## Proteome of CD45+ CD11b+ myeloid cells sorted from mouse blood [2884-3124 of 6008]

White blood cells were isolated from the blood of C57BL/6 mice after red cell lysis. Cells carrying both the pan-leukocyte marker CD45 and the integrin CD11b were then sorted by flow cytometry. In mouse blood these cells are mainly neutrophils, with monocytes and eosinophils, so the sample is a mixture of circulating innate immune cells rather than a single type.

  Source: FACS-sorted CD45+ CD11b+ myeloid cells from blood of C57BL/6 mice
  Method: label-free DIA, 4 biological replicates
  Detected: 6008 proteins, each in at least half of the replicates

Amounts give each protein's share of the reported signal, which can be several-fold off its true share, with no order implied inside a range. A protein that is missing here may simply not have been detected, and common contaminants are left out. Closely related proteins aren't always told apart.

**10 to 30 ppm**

| gene | protein id |
| --- | --- |
| Aatk | Q80YE4 |
| Abcd2 | Q61285 |
| Abcf1 | Q6P542 |
| Acot2 | Q9QYR9 |
| Acp6 | Q8BP40 |
| Adissp | Q9D1K7 |
| Afg3l2 | Q8JZQ2 |
| Agrn | M0QWP1 |
| Alcam | Q61490 |
| Aldh4a1 | Q8CHT0 |
| Anks1a | P59672 |
| Arid4a | F8VPQ2 |
| Arl6ip6 | Q8BH07 |
| Atm | Q62388 |
| Atp5pd | Q9DCX2 |
| Atp6v0a1 | Q9Z1G4 |
| Atp8a1 | A0A0M3HEP7 |
| Baz1a | G3UWZ0 |
| Bnip2 | O54940 |
| Brf1 | Q8CFK2 |
| Bysl | O54825 |
| Ca3 | P16015 |
| Camk2d | Q6PHZ2 |
| Cars1 | Q9ER72 |
| Ccdc47 | Q9D024 |
| Cd180 | Q62192 |
| Cd300a | Q6SJQ0 |
| Cd84 | A0A0R4J0K5 |
| Cdc42ep4 | Q9JM96 |
| Cdkn1b | P46414 |
| Cenpc | P49452 |
| Chad | O55226 |
| Ciao1 | Q99KN2 |
| Ckb | Q04447 |
| Cnot3 | Q8K0V4 |
| Cnot9 | Q9JKY0 |
| Cnp | P16330 |
| Cnpy3 | Q9DAU1 |
| Coro2a | B1AVH5 |
| Cryzl1 | Q921W4 |
| Csad | Q9DBE0 |
| Cstf1 | Q99LC2 |
| Ctdp1 | Q7TSG2 |
| Cux1 | P53564 |
| Dag1 | Q62165 |
| Dctn4 | Q8CBY8 |
| Ddx41 | Q91VN6 |
| Dhx38 | Q80X98 |
| Dis3 | Q9CSH3 |
| Dlgap4 | B1AZP2 |
| Dna2 | Q6ZQJ5 |
| Dnajc5 | P60904 |
| Dok2 | O70469 |
| Dop1b | Q3UHQ6 |
| Dpt | Q9QZZ6 |
| Drap1 | Q9D6N5 |
| Eci1 | P42125 |
| Edc3 | Q8K2D3 |
| Eif2b5 | Q8CHW4 |
| Eif3f | Q9DCH4 |
| Eif6 | O55135 |
| Ensa | P60840 |
| Ep300 | B2RWS6 |
| Exoc1 | Q8R3S6 |
| Exoc4 | O35382 |
| Exosc8 | Q9D753 |
| Fabp5 | Q05816 |
| FAM120A | Q6A0A9 |
| Fbp1 | Q9QXD6 |
| Fcgr2 | P08101 |
| Fdxr | Q61578 |
| Fibp | Q9JI19 |
| Fnta | Q61239 |
| Focad | A2AKG8 |
| Fscn1 | Q61553 |
| Gapt | Q8CB93 |
| Gatd1 | Q8BFQ8 |
| Gba2 | Q69ZF3 |
| Gfer | P56213 |
| Git1 | Q68FF6 |
| Gnl3 | Q8CI11 |
| Gse1 | Q3U3C9 |
| Gsk3a | Q2NL51 |
| Gtpbp4 | Q99ME9 |
| H2bc26/H2bu2 | Q8CGP0 |
| Haao | Q78JT3 |
| Hace1 | Q3U0D9 |
| Hmcn1 | D3YXG0 |
| Htra1 | Q9R118 |
| Htra2 | Q9JIY5 |
| Iah1 | Q9DB29 |
| Icam2 | P35330 |
| Ipcef1 | Q5DU31 |
| Itgax | Q9QXH4 |
| Itpk1 | Q8BYN3 |
| Kdm1a | Q6ZQ88 |
| Kdm3b | Q6ZPY7 |
| Klrb1c | P27814 |
| Ksr1 | Q61097 |
| Lama3 | Q61789 |
| Lancl1 | O89112 |
| Larp7 | Q05CL8 |
| Lcmt1 | A0A0U1RNF2 |
| Leo1 | Q5XJE5 |
| Lig3 | P97386 |
| Lmna | P48678 |
| Lonp2 | Q9DBN5 |
| Lrpap1 | P55302 |
| Mafg | O54790 |
| Mapk9 | Q9WTU6 |
| Mcmbp | Q8R3C0 |
| Med12 | A2AGH6 |
| Med16 | Q6PGF3 |
| Memo1 | Q91VH6 |
| Metap2 | O08663 |
| Mia2 | E9PY90 |
| Morf4l1 | P60762 |
| Mov10 | P23249 |
| Mrpl18 | Q9CQL5 |
| Mrpl51 | Q9CPY1 |
| Mrps35 | Q8BJZ4 |
| Msh6 | P54276 |
| Mtarc2 | Q922Q1 |
| Mtx1 | P47802 |
| Nat2 | P50295 |
| Ncapd2 | A0A0R4J0H7 |
| Ndufa7 | Q9Z1P6 |
| Ndufb5 | Q9CQH3 |
| Ndufb7 | Q9CR61 |
| Ndufv3 | Q3U422 |
| Nelfcd | Q922L6 |
| Nit2 | Q9JHW2 |
| Nop9 | Q8BMC4 |
| Nr3c1 | P06537 |
| Nsd3 | Q6P2L6 |
| Nt5dc1 | Q8C5P5 |
| Nub1 | P54729 |
| Nucb1 | Q02819 |
| Nudcd1 | Q6PIP5 |
| Nudt3 | Q9JI46 |
| Oxr1 | E9Q0A7 |
| Paox | Q8C0L6 |
| Pcmt1 | P23506 |
| Pdk3 | Q922H2 |
| Pdlim1 | O70400 |
| Pdzd8 | B9EJ80 |
| Pgam5 | Q8BX10 |
| Pla2g4a | P47713 |
| Plaur | P35456 |
| Pld1 | Q9Z280 |
| Plxna3 | P70208 |
| Plxnb2 | B2RXS4 |
| Polr2a | P08775 |
| Ppp1r3d | A2AJW4 |
| Pqbp1 | Q91VJ5 |
| Prim2 | P33610 |
| Prkra | Q9WTX2 |
| Prp4k | Q61136 |
| Prrc1 | Q3UPH1 |
| Ptpn9 | O35239 |
| Pts | Q9R1Z7 |
| Puf60 | Q3UEB3 |
| Pum2 | Q3TQ29 |
| Rab22a | P35285 |
| Rae1 | Q8C570 |
| Rala | P63321 |
| Rap2b | P61226 |
| Rasal3 | Q8C2K5 |
| Rbm10 | Q99KG3 |
| Rcn1 | Q05186 |
| Rdh11 | Q9QYF1 |
| Reep3 | Q99KK1 |
| Rnaseh2b | Q80ZV0 |
| Rnf25 | Q9QZR0 |
| Rnf40 | Q3U319 |
| Rnh1 | Q91VI7 |
| Sart1 | Q9Z315 |
| Scamp3 | Q3UXS0 |
| Scyl2 | Q8CFE4 |
| Sdk1 | Q3UH53 |
| Sdk2 | Q6V4S5 |
| Selenon | D3Z2R5 |
| Selenot | P62342 |
| Serpina1a | P07758 |
| Sigmar1 | O55242 |
| Sla | Q60898 |
| Smap1 | Q91VZ6 |
| Smc6 | Q924W5 |
| Smg8 | Q8VE18 |
| Steap3 | E9QN92 |
| Strbp | Q91WM1 |
| Stub1 | Q9WUD1 |
| Stx4 | P70452 |
| Taf12 | Q8VE65 |
| Tbc1d2b | Q3U0J8 |
| Tbca | P48428 |
| Tbcd | Q8BYA0 |
| Tek | Q02858 |
| Tfip11 | Q9ERA6 |
| Tgfb1 | P04202 |
| Thyn1 | Q91YJ3 |
| Timm50 | Q9D880 |
| Tmem120a | Q8C1E7 |
| Tmem160 | Q9D938 |
| Tmem167a | Q9CR64 |
| Tnip1 | Q9WUU8 |
| Tor4a | Q8BH02 |
| Trappc10 | Q3TLI0 |
| Trem3 | Q9JKE1 |
| Trem6l | Q6QX36 |
| Trim16 | Q99PP9 |
| Triobp | Q99KW3 |
| Trmt2a | Q8BNV1 |
| Tubal3 | Q3UX10 |
| Tyw5 | A2RSX7 |
| Ube2o | Q6ZPJ3 |
| Ube2z | Q3UE37 |
| Ubl5 | Q9EPV8 |
| Ubxn1 | Q922Y1 |
| Urod | P70697 |
| Usp3 | Q91W36 |
| Usp32 | F8VPZ3 |
| Usp37 | Q8C0R0 |
| Usp47 | A0A1L1SV73 |
| Usp8 | Q80U87 |
| Vamp3 | P63024 |
| Wdr26 | A0A494BB75 |
| Wdr37 | Q8CBE3 |
| Wnk1 | P83741 |
| Wwp2 | Q9DBH0 |
| Xrn1 | A0A087WQN7 |
| Ypel5 | P62700 |
| Ythdf3 | Q8BYK6 |
| Yy1 | Q00899 |
| Zbtb7a | O88939 |
| Zbtb7b | Q64321 |
| Zc3h4 | Q6ZPZ3 |
| Zfp384 | E9Q1A5 |
| Zfyve27 | Q3TXX3 |
| Znf524 | Q9D0B1 |
| Znf638 | Q61464 |